== CL 16:0_18:1_16:1_18:1 ==

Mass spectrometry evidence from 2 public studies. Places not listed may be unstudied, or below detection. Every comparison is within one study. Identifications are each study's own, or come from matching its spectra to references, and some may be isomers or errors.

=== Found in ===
A549 cells (Homo sapiens)  1 study
A549 cells (Homo sapiens with Rickettsia parkeri)  1 study
MIA PaCa-2 cells (Homo sapiens)  1 study